Protein composition of purified 50S ribosomal subunits from Escherichia coli K-12

Mature large (50S) ribosomal subunits were purified from Escherichia coli K-12 and their proteins identified by label-free shotgun mass spectrometry. The 50S subunit is built from 23S and 5S rRNA plus about 33 proteins. Its assembly passes through immature pre-50S intermediates that carry biogenesis factors such as the GTPase ObgE. These purified mature subunits serve as a reference for the composition of the finished particle.

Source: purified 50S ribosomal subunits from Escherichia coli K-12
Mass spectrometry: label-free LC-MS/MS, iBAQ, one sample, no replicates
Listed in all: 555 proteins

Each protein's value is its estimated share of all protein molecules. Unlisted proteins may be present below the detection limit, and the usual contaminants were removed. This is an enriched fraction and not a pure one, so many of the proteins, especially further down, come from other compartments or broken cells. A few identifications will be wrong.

1. rpmG [P0A7N9]	80000 ppm
2. rplP [P0ADY7]	57000 ppm
3. rpmH [P0A7P5]	50000 ppm
4. rplV [P61175]	46000 ppm
5. rpmC [P0A7M6]	45000 ppm
6. rplJ [P0A7J3]	43000 ppm
7. rplE [P62399]	37000 ppm
8. rplF [P0AG55]	37000 ppm
9. rplM [P0AA10]	34000 ppm
10. rplB [P60422]	34000 ppm
11. rpmD [P0AG51]	33000 ppm
12. rplD [P60723]	30000 ppm
13. rplX [P60624]	29000 ppm
14. rplI [P0A7R1]	28000 ppm
15. rplA [P0A7L0]	27000 ppm
16. rplQ [P0AG44]	27000 ppm
17. rplL [P0A7K2]	26000 ppm
18. rpmF [P0A7N4]	26000 ppm
19. rplS [P0A7K6]	24000 ppm
20. rplN [P0ADY3]	23000 ppm
21. rplO [P02413]	22000 ppm
22. rplY [P68919]	22000 ppm
23. rplK [P0A7J7]	21000 ppm
24. rplU [P0AG48]	21000 ppm
25. rplR [P0C018]	19000 ppm
26. rpmE [P0A7M9]	18000 ppm
27. rpmB [P0A7M2]	17000 ppm
28. rpmA [P0A7L8]	15000 ppm
29. rplC [P60438]	15000 ppm
30. rpmI [P0A7Q1]	15000 ppm
31. rplT [P0A7L3]	15000 ppm
32. rplW [P0ADZ0]	10000 ppm
33. rpsT [P0A7U7]	8000 ppm
34. rpmJ [P0A7Q6]	7900 ppm
35. rpsD [P0A7V8]	3100 ppm
36. rsfS [P0AAT6]	2600 ppm, usual location: cytoplasm
37. rpsI [P0A7X3]	2200 ppm
38. yggL [P38521]	1900 ppm
39. rpsM [P0A7S9]	1500 ppm
40. rlmE [P0C0R7]	1300 ppm, usual location: cytoplasm
41. rpsS [P0A7U3]	1200 ppm
42. rpsG [P02359]	600 ppm
43. rpsN [P0AG59]	580 ppm
44. rpsC [P0A7V3]	500 ppm
45. rpsF [P02358]	490 ppm
46. rpsU [P68679]	490 ppm
47. rpsR [P0A7T7]	490 ppm
48. rpsE [P0A7W1]	470 ppm
49. pssA [P23830]	430 ppm, usual location: cytoplasm and cell inner membrane
50. rpsO [P0ADZ4]	410 ppm
51. selB [P14081]	370 ppm, usual location: cytoplasm
52. rpsL [P0A7S3]	360 ppm
53. obgE [P42641]	350 ppm, usual location: cytoplasm
54. rpsP [P0A7T3]	320 ppm
55. adhE [P0A9Q7]	320 ppm
56. yhbY [P0AGK4]	310 ppm, usual location: cytoplasm
57. rmf [P0AFW2]	310 ppm, usual location: cytoplasm
58. pspA [P0AFM6]	290 ppm, usual location: cytoplasm and cell inner membrane
59. rnr [P21499]	280 ppm, usual location: cytoplasm
60. darP [P0A8X0]	250 ppm, usual location: cytoplasm
61. helD [P15038]	250 ppm
62. mukE [P22524]	250 ppm, usual location: cytoplasm and nucleoid
63. rpsK [P0A7R9]	200 ppm
64. iclR [P16528]	200 ppm
65. rpsB [P0A7V0]	190 ppm
66. rluC [P0AA39]	180 ppm
67. deaD [P0A9P6]	180 ppm, usual location: cytoplasm
68. slyB [P0A905]	160 ppm, usual location: cell outer membrane
69. yqjD [P64581]	150 ppm, usual location: cell inner membrane
70. crr [P69783]	140 ppm, usual location: cytoplasm
71. rpsJ [P0A7R5]	140 ppm
72. rpsH [P0A7W7]	130 ppm
73. srmB [P21507]	120 ppm, usual location: cytoplasm
74. gntR [P0ACP5]	120 ppm
75. kdsA [P0A715]	100 ppm, usual location: cytoplasm
76. rpsQ [P0AG63]	100 ppm
77. elaB [P0AEH5]	96 ppm, usual location: cell inner membrane
78. hflX [P25519]	94 ppm, usual location: cytoplasm
79. tmaR [P0A8M6]	84 ppm, usual location: cytoplasm
80. insG [P03835]	83 ppm
81. yciH [P08245]	80 ppm
82. ampH [P0AD70]	79 ppm, usual location: cell inner membrane
83. rsmF [P76273]	66 ppm, usual location: cytoplasm
84. ppk [P0A7B1]	63 ppm, usual location: cell membrane
85. cycA [P0AAE0]	58 ppm, usual location: cell inner membrane
86. accB [P0ABD8]	54 ppm
87. lrp [P0ACJ0]	51 ppm
88. nagZ [P75949]	49 ppm, usual location: cytoplasm
89. rng [P0A9J0]	49 ppm, usual location: cytoplasm and cell inner membrane
90. rnpA [P0A7Y8]	45 ppm
91. rlmG [P42596]	43 ppm, usual location: cytoplasm
92. smpB [P0A832]	43 ppm, usual location: cytoplasm
93. rpsA [P0AG67]	41 ppm, usual location: cytoplasm
94. rhlE [P25888]	38 ppm, usual location: cytoplasm
95. infC [P0A707]	38 ppm, usual location: cytoplasm
96. panD [P0A790]	38 ppm, usual location: cytoplasm
97. alaS [P00957]	37 ppm, usual location: cytoplasm
98. yciY [A5A613]	36 ppm
99. ybiT [P0A9U3]	34 ppm
100. ftsQ [P06136]	34 ppm, usual location: cell inner membrane
101. efeO [P0AB24]	34 ppm, usual location: periplasm
102. ftsA [P0ABH0]	32 ppm, usual location: cell inner membrane
103. hfq [P0A6X3]	30 ppm, usual location: cytoplasm
104. lpxD [P21645]	30 ppm
105. glyA [P0A825]	29 ppm, usual location: cytoplasm
106. rsuA [P0AA43]	28 ppm
107. rlmA [P36999]	28 ppm
108. ygjP [P42597]	28 ppm
109. rraB [P0AF90]	26 ppm, usual location: cytoplasm
110. atpC [P0A6E6]	25 ppm, usual location: cell inner membrane
111. minE [P0A734]	24 ppm
112. pta [P0A9M8]	23 ppm, usual location: cytoplasm
113. thiB [P31550]	23 ppm, usual location: periplasm
114. dut [P06968]	23 ppm, usual location: cytoplasm
115. gutQ [P17115]	20 ppm
116. mrdB [P0ABG7]	19 ppm, usual location: cell inner membrane
117. dnaJ [P08622]	19 ppm, usual location: cytoplasm
118. hslR [P0ACG8]	18 ppm
119. arcA [P0A9Q1]	18 ppm, usual location: cytoplasm
120. lipA [P60716]	18 ppm, usual location: cytoplasm
121. cobB [P75960]	18 ppm, usual location: cytoplasm
122. hslV [P0A7B8]	18 ppm, usual location: cytoplasm
123. thiK [P75948]	17 ppm
124. ykgM [P0A7N1]	17 ppm
125. argC [P11446]	17 ppm, usual location: cytoplasm
126. rho [P0AG30]	17 ppm
127. nuoC [P33599]	16 ppm, usual location: cytoplasm and cell inner membrane
128. yiiQ [P32160]	16 ppm
129. matP [P0A8N0]	16 ppm, usual location: cytoplasm
130. lolD [P75957]	15 ppm, usual location: cell inner membrane
131. infB [P0A705]	15 ppm, usual location: cytoplasm
132. fis [P0A6R3]	15 ppm, usual location: cytoplasm and nucleoid
133. dsbA [P0AEG4]	14 ppm, usual location: periplasm
134. cbl [Q47083]	14 ppm
135. ybjD [P75828]	14 ppm
136. speB [P60651]	14 ppm
137. groEL [P0A6F5]	14 ppm, usual location: cytoplasm
138. yihI [P0A8H6]	14 ppm
139. atpD [P0ABB4]	14 ppm, usual location: cell inner membrane
140. topA [P06612]	14 ppm
141. frr [P0A805]	13 ppm, usual location: cytoplasm
142. sspA [P0ACA3]	13 ppm
143. atpA [P0ABB0]	13 ppm, usual location: cell inner membrane
144. gltX [P04805]	13 ppm, usual location: cytoplasm
145. pdhR [P0ACL9]	13 ppm
146. tsf [P0A6P1]	12 ppm, usual location: cytoplasm
147. pqiB [P43671]	12 ppm, usual location: cell inner membrane
148. pcnB [P0ABF1]	12 ppm, usual location: cytoplasm and cell inner membrane
149. sseA [P31142]	12 ppm, usual location: cytoplasm
150. hldD [P67910]	12 ppm
151. sucC [P0A836]	11 ppm
152. rpiA [P0A7Z0]	10 ppm
153. amiA [P36548]	10 ppm, usual location: periplasm
154. aroK [P0A6D7]	10 ppm, usual location: cytoplasm
155. ftsK [P46889]	9.9 ppm, usual location: cell inner membrane
156. mtnN [P0AF12]	9.8 ppm
157. tufB/tufA [P0CE48]	9.5 ppm, usual location: cytoplasm and cell inner membrane
158. dicA [P06966]	9.4 ppm
159. pepD [P15288]	9.2 ppm
160. lysS [P0A8N3]	8.8 ppm, usual location: cytoplasm
161. accA [P0ABD5]	8.8 ppm, usual location: cytoplasm
162. tig [P0A850]	8.6 ppm, usual location: cytoplasm
163. trxA [P0AA25]	8.4 ppm
164. engB [P0A6P7]	8.4 ppm
165. rne [P21513]	8.4 ppm, usual location: cytoplasm and cell inner membrane
166. maeA [P26616]	8.3 ppm
167. hemB [P0ACB2]	8.3 ppm
168. gatY [P0C8J6]	8.3 ppm
169. sdaB [P30744]	8 ppm
170. fkpA [P45523]	8 ppm, usual location: periplasm
171. lsrB [P76142]	7.9 ppm, usual location: periplasm
172. fmt [P23882]	7.8 ppm
173. mscS [P0C0S1]	7.6 ppm, usual location: cell inner membrane
174. ychF [P0ABU2]	7.5 ppm
175. gpmA [P62707]	7.3 ppm
176. rph [P0CG19]	7 ppm
177. iscA [P0AAC8]	6.9 ppm
178. xthA [P09030]	6.8 ppm
179. rlmD [P55135]	6.4 ppm
180. dnaK [P0A6Y8]	6.4 ppm, usual location: cytoplasm and cell inner membrane
181. ftsH [P0AAI3]	6.3 ppm, usual location: cell inner membrane
182. ycaO [P75838]	6.3 ppm
183. dinB [Q47155]	6.3 ppm, usual location: cytoplasm
184. ffh [P0AGD7]	6.1 ppm, usual location: cytoplasm
185. aceA [P0A9G6]	6 ppm
186. recA [P0A7G6]	6 ppm, usual location: cytoplasm
187. yaeH [P62768]	5.9 ppm
188. cspE [P0A972]	5.9 ppm, usual location: cytoplasm
189. frdB [P0AC47]	5.8 ppm, usual location: cell inner membrane
190. pmbA [P0AFK0]	5.8 ppm, usual location: cytoplasm
191. ptsI [P08839]	5.8 ppm, usual location: cytoplasm
192. cnoX [P77395]	5.6 ppm
193. rfbB [P37759]	5.6 ppm
194. yicC [P23839]	5.6 ppm
195. parC [P0AFI2]	5.5 ppm, usual location: cell membrane
196. rluE [P75966]	5.5 ppm
197. yffS [P76550]	5.5 ppm
198. sra [P68191]	5.5 ppm, usual location: cytoplasm
199. rnm [P77766]	5.4 ppm
200. ybfE [P0AAU7]	5.4 ppm
201. emrA [P27303]	5.3 ppm, usual location: cell inner membrane
202. mcrB [P15005]	5.3 ppm
203. metB [P00935]	5.3 ppm, usual location: cytoplasm
204. hpf [P0AFX0]	5.3 ppm
205. manX [P69797]	5.3 ppm, usual location: cytoplasm and cell inner membrane
206. treB [P36672]	5.3 ppm, usual location: cell inner membrane
207. lolE [P75958]	5.2 ppm, usual location: cell inner membrane
208. rpoZ [P0A800]	5.1 ppm
209. waaG [P25740]	5.1 ppm, usual location: cell inner membrane
210. dam [P0AEE8]	5 ppm
211. nadE [P18843]	5 ppm
212. fabB [P0A953]	5 ppm, usual location: cytoplasm
213. pheS [P08312]	5 ppm, usual location: cytoplasm
214. rdsA [P37631]	4.9 ppm
215. frmA [P25437]	4.9 ppm, usual location: cytoplasm
216. maeB [P76558]	4.8 ppm
217. glmM [P31120]	4.8 ppm
218. chrR [P0AGE6]	4.8 ppm
219. uspF [P37903]	4.8 ppm
220. atpF [P0ABA0]	4.7 ppm, usual location: cell inner membrane
221. pepP [P15034]	4.6 ppm, usual location: cytoplasm
222. ridA [P0AF93]	4.6 ppm, usual location: cytoplasm
223. ygiF [P30871]	4.5 ppm
224. pyrI [P0A7F3]	4.4 ppm
225. hemG [P0ACB4]	4.4 ppm, usual location: cell inner membrane
226. mrdA [P0AD65]	4.2 ppm, usual location: cell inner membrane
227. rpe [P0AG07]	4.2 ppm
228. waaY [P27240]	4.2 ppm
229. trxB [P0A9P4]	4.2 ppm, usual location: cytoplasm
230. pdxJ [P0A794]	4.1 ppm, usual location: cytoplasm
231. ilvC [P05793]	4.1 ppm, usual location: cytoplasm
232. yqjC [P42616]	4.1 ppm
233. pnp [P05055]	4.1 ppm, usual location: cytoplasm
234. nanR [P0A8W0]	4 ppm
235. serA [P0A9T0]	4 ppm
236. fabZ [P0A6Q6]	4 ppm, usual location: cytoplasm
237. polA [P00582]	4 ppm
238. polB [P21189]	3.9 ppm
239. wzzB [P76372]	3.9 ppm, usual location: cell inner membrane
240. grpE [P09372]	3.8 ppm, usual location: cytoplasm
241. fruK [P0AEW9]	3.7 ppm
242. yceD [P0AB28]	3.6 ppm
243. fadI [P76503]	3.6 ppm, usual location: cytoplasm
244. tpx [P0A862]	3.6 ppm, usual location: periplasm and cytoplasm
245. acpP [P0A6A8]	3.5 ppm, usual location: cytoplasm
246. gmhA [P63224]	3.5 ppm, usual location: cytoplasm
247. cho [P76213]	3.5 ppm
248. grxC [P0AC62]	3.5 ppm
249. malP [P00490]	3.5 ppm
250. sthA [P27306]	3.5 ppm, usual location: cytoplasm
251. ulaR [P0A9W0]	3.5 ppm, usual location: cytoplasm
252. ompA [P0A910]	3.4 ppm, usual location: cell outer membrane
253. gpmB [P0A7A2]	3.4 ppm
254. rimI [P0A944]	3.4 ppm, usual location: cytoplasm
255. trmJ [P0AE01]	3.4 ppm, usual location: cytoplasm
256. ihfB [P0A6Y1]	3.4 ppm, usual location: cytoplasm
257. yhhX [P46853]	3.3 ppm
258. clpA [P0ABH9]	3.3 ppm
259. kptA [P39380]	3.3 ppm
260. sprT [P39902]	3.3 ppm, usual location: cytoplasm
261. sohB [P0AG14]	3.2 ppm, usual location: cell inner membrane
262. yahK [P75691]	3.2 ppm
263. sdaA [P16095]	3.2 ppm
264. ppa [P0A7A9]	3.2 ppm, usual location: cytoplasm
265. glf [P37747]	3.1 ppm
266. rraA [P0A8R0]	3.1 ppm, usual location: cytoplasm
267. gnd [P00350]	3.1 ppm
268. ftsZ [P0A9A6]	3.1 ppm, usual location: cytoplasm
269. mhpR [P77569]	3.1 ppm
270. yajC [P0ADZ7]	3 ppm, usual location: cell inner membrane
271. hdhA [P0AET8]	3 ppm
272. dapD [P0A9D8]	3 ppm, usual location: cytoplasm
273. yfiF [P0AGJ5]	3 ppm
274. kdsC [P0ABZ4]	3 ppm
275. fldA [P61949]	3 ppm
276. pdeA [P23842]	3 ppm, usual location: cell membrane
277. hisG [P60757]	3 ppm, usual location: cytoplasm
278. pepA [P68767]	3 ppm
279. rluD [P33643]	2.9 ppm, usual location: cytoplasm
280. rbfA [P0A7G2]	2.9 ppm, usual location: cytoplasm
281. znuC [P0A9X1]	2.9 ppm, usual location: cell inner membrane
282. lldD [P33232]	2.9 ppm, usual location: cell inner membrane
283. nagC [P0AF20]	2.9 ppm
284. gpmI [P37689]	2.9 ppm
285. ppc [P00864]	2.8 ppm
286. ydhQ [P77552]	2.8 ppm
287. acrA [P0AE06]	2.8 ppm, usual location: cell inner membrane
288. hpt [P0A9M2]	2.8 ppm, usual location: cytoplasm
289. fusA [P0A6M8]	2.7 ppm, usual location: cytoplasm
290. ahpC [P0AE08]	2.7 ppm, usual location: cytoplasm
291. rapZ [P0A894]	2.6 ppm
292. rnb [P30850]	2.6 ppm, usual location: cytoplasm
293. ykgF [P77536]	2.6 ppm
294. glpK [P0A6F3]	2.6 ppm
295. purD [P15640]	2.6 ppm
296. seqA [P0AFY8]	2.6 ppm, usual location: cytoplasm
297. dcm [P0AED9]	2.6 ppm
298. yfeK [Q47702]	2.6 ppm
299. asnS [P0A8M0]	2.6 ppm, usual location: cytoplasm
300. glcC [P0ACL5]	2.6 ppm
301. rseP [P0AEH1]	2.5 ppm, usual location: cell inner membrane
302. yhiI [P37626]	2.5 ppm
303. ybeZ [P0A9K3]	2.5 ppm, usual location: cytoplasm
304. ubiK [Q46868]	2.5 ppm, usual location: cytoplasm
305. mlaC [P0ADV7]	2.5 ppm, usual location: periplasm
306. deoB [P0A6K6]	2.4 ppm, usual location: cytoplasm
307. tus [P16525]	2.4 ppm, usual location: cytoplasm
308. fabH [P0A6R0]	2.4 ppm, usual location: cytoplasm
309. yibN [P0AG27]	2.4 ppm
310. secG [P0AG99]	2.3 ppm, usual location: cell inner membrane
311. lacI [P03023]	2.3 ppm
312. rsmC [P39406]	2.3 ppm, usual location: cytoplasm
313. aspC [P00509]	2.3 ppm, usual location: cytoplasm
314. pdxH [P0AFI7]	2.3 ppm
315. qseC [P40719]	2.3 ppm, usual location: cell inner membrane
316. raiA [P0AD49]	2.3 ppm
317. putA [P09546]	2.3 ppm
318. tldD [P0AGG8]	2.3 ppm
319. frc [P69902]	2.3 ppm
320. glpX [P0A9C9]	2.2 ppm, usual location: cytoplasm
321. yiaF [P0ADK0]	2.2 ppm
322. yadE [P31666]	2.2 ppm
323. smrB [P0A8B2]	2.2 ppm
324. ydiE [P0ACX9]	2.2 ppm
325. dhaK [P76015]	2.2 ppm
326. prfA [P0A7I0]	2.1 ppm, usual location: cytoplasm
327. fbaB [P0A991]	2.1 ppm, usual location: cytoplasm
328. prs [P0A717]	2.1 ppm, usual location: cytoplasm
329. hrpA [P43329]	2.1 ppm
330. lptG [P0ADC6]	2.1 ppm, usual location: cell inner membrane
331. gyrA [P0AES4]	2.1 ppm, usual location: cytoplasm
332. truB [P60340]	2.1 ppm
333. cpdB [P08331]	2 ppm, usual location: periplasm
334. cra [P0ACP1]	2 ppm
335. leuS [P07813]	2 ppm, usual location: cytoplasm
336. kdsB [P04951]	2 ppm, usual location: cytoplasm
337. mcrC [P15006]	2 ppm
338. cyoA [P0ABJ1]	2 ppm, usual location: cell inner membrane
339. ada [P06134]	1.9 ppm
340. malE [P0AEX9]	1.9 ppm, usual location: periplasm
341. fre [P0AEN1]	1.9 ppm
342. typA [P32132]	1.9 ppm
343. dacA [P0AEB2]	1.9 ppm, usual location: cell inner membrane
344. ahpF [P35340]	1.9 ppm
345. intZ [P76542]	1.8 ppm
346. rcnR [P64530]	1.8 ppm, usual location: cytoplasm
347. sdhA [P0AC41]	1.8 ppm, usual location: cell inner membrane
348. rnc [P0A7Y0]	1.8 ppm, usual location: cytoplasm
349. treC [P28904]	1.8 ppm, usual location: cytoplasm
350. mppA [P77348]	1.8 ppm, usual location: periplasm
351. malZ [P21517]	1.8 ppm, usual location: cytoplasm
352. psd [P0A8K1]	1.8 ppm, usual location: cell membrane
353. rsxC [P77611]	1.8 ppm, usual location: cell inner membrane
354. envC [P37690]	1.7 ppm, usual location: periplasm
355. rpoB [P0A8V2]	1.7 ppm
356. rlmI [P75876]	1.7 ppm, usual location: cytoplasm
357. yffP [P76547]	1.7 ppm
358. mdh [P61889]	1.7 ppm
359. rhlB [P0A8J8]	1.7 ppm, usual location: cytoplasm
360. nemA [P77258]	1.7 ppm
361. rob [P0ACI0]	1.7 ppm
362. yejK [P33920]	1.7 ppm, usual location: cytoplasm and nucleoid
363. garR [P0ABQ2]	1.7 ppm
364. accC [P24182]	1.7 ppm
365. phoP [P23836]	1.7 ppm, usual location: cytoplasm
366. cdd [P0ABF6]	1.6 ppm
367. gdhA [P00370]	1.6 ppm
368. glpR [P0ACL0]	1.6 ppm
369. yebG [P0ACY9]	1.6 ppm
370. tonB [P02929]	1.6 ppm, usual location: cell inner membrane
371. guaA [P04079]	1.6 ppm
372. talA [P0A867]	1.6 ppm, usual location: cytoplasm
373. wecB [P27828]	1.6 ppm, usual location: cytoplasm
374. tamB [P39321]	1.5 ppm, usual location: cell inner membrane
375. rlmB [P63177]	1.5 ppm, usual location: cytoplasm
376. glpD [P13035]	1.5 ppm, usual location: cytoplasm
377. yjdN [P16681]	1.5 ppm
378. hinT [P0ACE7]	1.5 ppm
379. pykF [P0AD61]	1.5 ppm
380. recD [P04993]	1.5 ppm
381. rdgC [P36767]	1.4 ppm, usual location: cytoplasm and nucleoid
382. tktA [P27302]	1.4 ppm
383. ansA [P0A962]	1.4 ppm, usual location: cytoplasm
384. gltA [P0ABH7]	1.4 ppm
385. ghrB [P37666]	1.4 ppm, usual location: cytoplasm
386. eno [P0A6P9]	1.4 ppm, usual location: cytoplasm and cytoskeleton
387. pgl [P52697]	1.3 ppm
388. rpoC [P0A8T7]	1.3 ppm
389. malQ [P15977]	1.3 ppm, usual location: cytoplasm
390. tsaC [P45748]	1.3 ppm, usual location: cytoplasm
391. glnA [P0A9C5]	1.3 ppm, usual location: cytoplasm
392. fbaA [P0AB71]	1.3 ppm
393. rutR [P0ACU2]	1.3 ppm
394. intF [P71298]	1.3 ppm
395. rluB [P37765]	1.3 ppm
396. lldR [P0ACL7]	1.3 ppm
397. mdoG [P33136]	1.3 ppm, usual location: periplasm
398. sdhB [P07014]	1.3 ppm, usual location: cell inner membrane
399. degQ [P39099]	1.3 ppm, usual location: periplasm
400. yfhM [P76578]	1.2 ppm, usual location: cell inner membrane
401. ygiQ [Q46861]	1.2 ppm
402. metE [P25665]	1.2 ppm
403. rpoA [P0A7Z4]	1.2 ppm
404. iscS [P0A6B7]	1.2 ppm, usual location: cytoplasm
405. valS [P07118]	1.2 ppm, usual location: cytoplasm
406. tgt [P0A847]	1.2 ppm
407. dps [P0ABT2]	1.2 ppm, usual location: cytoplasm and nucleoid
408. rlmL [P75864]	1.2 ppm, usual location: cytoplasm
409. yhbW [P0ADV5]	1.2 ppm
410. hflD [P25746]	1.1 ppm, usual location: cytoplasm and cell inner membrane
411. yaaA [P0A8I3]	1.1 ppm, usual location: cytoplasm
412. phoH [P0A9K1]	1.1 ppm, usual location: cytoplasm
413. ptsG [P69786]	1.1 ppm, usual location: cell inner membrane
414. crp [P0ACJ8]	1.1 ppm
415. dkgA [Q46857]	1.1 ppm, usual location: cytoplasm
416. rfbD [P37760]	1.1 ppm
417. nrdB [P69924]	1.1 ppm
418. xerD [P0A8P8]	1 ppm, usual location: cytoplasm
419. purA [P0A7D4]	1 ppm, usual location: cytoplasm
420. ttcA [P76055]	1 ppm, usual location: cytoplasm
421. rcsB [P0DMC7]	1 ppm
422. cysD [P21156]	1 ppm
423. pflB [P09373]	1 ppm, usual location: cytoplasm
424. fur [P0A9A9]	1 ppm, usual location: cytoplasm
425. deoA [P07650]	1 ppm
426. msrB [P0A746]	0.99 ppm
427. waaF [P37692]	0.99 ppm
428. ydgA [P77804]	0.97 ppm, usual location: cell inner membrane
429. pepB [P37095]	0.96 ppm, usual location: cytoplasm
430. prc [P23865]	0.96 ppm, usual location: cell inner membrane
431. rsmA [P06992]	0.95 ppm, usual location: cytoplasm
432. secD [P0AG90]	0.94 ppm, usual location: cell inner membrane
433. tpiA [P0A858]	0.94 ppm, usual location: cytoplasm
434. waaB [P27127]	0.93 ppm
435. murG [P17443]	0.93 ppm, usual location: cell inner membrane
436. ilvI [P00893]	0.92 ppm
437. cyaA [P00936]	0.91 ppm, usual location: cytoplasm
438. htrL [P25666]	0.9 ppm
439. oppA [P23843]	0.89 ppm, usual location: periplasm
440. talB [P0A870]	0.88 ppm, usual location: cytoplasm
441. tyrS [P0AGJ9]	0.87 ppm, usual location: cytoplasm
442. fdhE [P13024]	0.86 ppm, usual location: cytoplasm
443. hflC [P0ABC3]	0.86 ppm, usual location: cell inner membrane
444. cysN [P23845]	0.86 ppm
445. nuoI [P0AFD6]	0.85 ppm, usual location: cell inner membrane
446. ycaR [P0AAZ7]	0.85 ppm
447. uvrC [P0A8G0]	0.83 ppm, usual location: cytoplasm
448. yfgM [P76576]	0.82 ppm, usual location: cell inner membrane
449. skp [P0AEU7]	0.82 ppm, usual location: periplasm
450. uacF [Q46820]	0.81 ppm
451. metQ [P28635]	0.81 ppm, usual location: cell membrane
452. lysU [P0A8N5]	0.8 ppm, usual location: cytoplasm
453. htpG [P0A6Z3]	0.79 ppm, usual location: cytoplasm and cell inner membrane
454. hemX [P09127]	0.79 ppm, usual location: cell inner membrane
455. asnB [P22106]	0.79 ppm
456. degP [P0C0V0]	0.79 ppm, usual location: cell inner membrane
457. clpB [P63284]	0.77 ppm, usual location: cytoplasm
458. selA [P0A821]	0.77 ppm, usual location: cytoplasm
459. lamB [P02943]	0.77 ppm, usual location: cell outer membrane
460. nusA [P0AFF6]	0.76 ppm, usual location: cytoplasm
461. zntA [P37617]	0.76 ppm, usual location: cell inner membrane
462. der [P0A6P5]	0.75 ppm
463. bamA [P0A940]	0.74 ppm, usual location: cell outer membrane
464. greA [P0A6W5]	0.74 ppm
465. pdxB [P05459]	0.74 ppm, usual location: cytoplasm
466. ybjX [P75829]	0.73 ppm
467. acnB [P36683]	0.73 ppm
468. truD [Q57261]	0.73 ppm
469. rlmM [P0ADR6]	0.73 ppm, usual location: cytoplasm
470. argS [P11875]	0.72 ppm, usual location: cytoplasm
471. can [P61517]	0.71 ppm
472. intS [P37326]	0.7 ppm
473. nuoG [P33602]	0.7 ppm, usual location: cytoplasm and cell inner membrane
474. dkgB [P30863]	0.7 ppm, usual location: cytoplasm
475. lpxA [P0A722]	0.7 ppm, usual location: cytoplasm
476. ileS [P00956]	0.69 ppm, usual location: cytoplasm
477. katG [P13029]	0.69 ppm
478. mnmE [P25522]	0.68 ppm, usual location: cytoplasm
479. sucB [P0AFG6]	0.67 ppm
480. amiC [P63883]	0.67 ppm, usual location: periplasm
481. ydcS [P76108]	0.67 ppm, usual location: periplasm
482. dacC [P08506]	0.66 ppm, usual location: cell inner membrane
483. flu [P39180]	0.65 ppm, usual location: periplasm and secreted
484. mglB [P0AEE5]	0.64 ppm, usual location: periplasm
485. gyrB [P0AES6]	0.63 ppm, usual location: cytoplasm
486. dnaX [P06710]	0.61 ppm
487. miaB [P0AEI1]	0.61 ppm, usual location: cytoplasm
488. metL [P00562]	0.59 ppm
489. dmlR [P76250]	0.58 ppm
490. nusG [P0AFG0]	0.57 ppm
491. hslU [P0A6H5]	0.57 ppm, usual location: cytoplasm
492. folC [P08192]	0.56 ppm
493. wecC [P27829]	0.56 ppm
494. rimJ [P0A948]	0.55 ppm, usual location: cytoplasm
495. tsaD [P05852]	0.55 ppm, usual location: cytoplasm
496. glpC [P0A996]	0.54 ppm, usual location: cell inner membrane
497. serS [P0A8L1]	0.54 ppm, usual location: cytoplasm
498. ynfE [P77374]	0.54 ppm, usual location: cell membrane
499. glnE [P30870]	0.54 ppm
500. yhaJ [P67660]	0.54 ppm
501. dld [P06149]	0.53 ppm, usual location: cell inner membrane
502. yafJ [Q47147]	0.52 ppm
503. mfd [P30958]	0.47 ppm, usual location: cytoplasm
504. lon [P0A9M0]	0.47 ppm, usual location: cytoplasm
505. rbsB [P02925]	0.46 ppm, usual location: periplasm
506. nnr [P31806]	0.45 ppm
507. guaB [P0ADG7]	0.45 ppm
508. mnmG [P0A6U3]	0.44 ppm, usual location: cytoplasm
509. radA [P24554]	0.43 ppm
510. icd [P08200]	0.43 ppm
511. gcd [P15877]	0.42 ppm, usual location: cell inner membrane
512. mukB [P22523]	0.41 ppm, usual location: cytoplasm and nucleoid
513. plsB [P0A7A7]	0.39 ppm, usual location: cell inner membrane
514. hsdS [P05719]	0.39 ppm
515. pdeR [P77334]	0.39 ppm
516. selD [P16456]	0.38 ppm
517. purH [P15639]	0.38 ppm
518. ppsA [P23538]	0.37 ppm
519. aspS [P21889]	0.37 ppm, usual location: cytoplasm
520. secA [P10408]	0.37 ppm, usual location: cell inner membrane and cytoplasm
521. spoT [P0AG24]	0.35 ppm, usual location: cytoplasm
522. slt [P0AGC3]	0.34 ppm, usual location: periplasm
523. glpT [P08194]	0.33 ppm, usual location: cell inner membrane
524. glyS [P00961]	0.33 ppm, usual location: cytoplasm
525. thiI [P77718]	0.32 ppm, usual location: cytoplasm
526. fabG [P0AEK2]	0.31 ppm
527. rlmC [P75817]	0.31 ppm
528. ribD [P25539]	0.31 ppm
529. atpG [P0ABA6]	0.3 ppm, usual location: cell inner membrane
530. mreB [P0A9X4]	0.3 ppm, usual location: cytoplasm
531. ettA [P0A9W3]	0.29 ppm, usual location: cytoplasm
532. rapA [P60240]	0.27 ppm
533. yghJ [P0CK95]	0.27 ppm, usual location: cell inner membrane
534. zwf [P0AC53]	0.27 ppm
535. wbbI [P37749]	0.27 ppm, usual location: cytoplasm
536. frdA [P00363]	0.26 ppm, usual location: cell inner membrane
537. rpoD [P00579]	0.26 ppm, usual location: cytoplasm
538. arcB [P0AEC3]	0.25 ppm, usual location: cell inner membrane
539. thiC [P30136]	0.25 ppm
540. priC [P23862]	0.24 ppm
541. ppiD [P0ADY1]	0.23 ppm, usual location: cell inner membrane
542. nuoF [P31979]	0.21 ppm
543. ndh [P00393]	0.21 ppm, usual location: cell inner membrane
544. narG [P09152]	0.18 ppm, usual location: cell membrane
545. barA [P0AEC5]	0.15 ppm, usual location: cell inner membrane
546. cydA [P0ABJ9]	0.14 ppm, usual location: cell inner membrane
547. sgrR [P33595]	0.14 ppm
548. hflK [P0ABC7]	0.12 ppm, usual location: cell inner membrane
549. pal [P0A912]	0.11 ppm, usual location: cell outer membrane
550. gcvA [P0A9F6]	0.073 ppm, usual location: cytoplasm
551. ycbZ [P75867]	0.073 ppm
552. acnA [P25516]	0.07 ppm
553. glnD [P27249]	0.064 ppm
554. hsdR [P08956]	0.056 ppm
555. hscA [P0A6Z1]	0.023 ppm

Nearly every large-subunit protein, from uL2 to bL36, sits at the top of the list, with small-subunit proteins such as uS4, uS9 and uS13 trailing well below as minor carry-over. The silencing factor RsfS, which binds uL14 on the 50S subunit, and the 23S rRNA methyltransferase RlmE are also detected at low levels. Values are each protein's share of the summed iBAQ signal in the sample, not absolute amounts. The replicates are technical repeat measurements of a single preparation.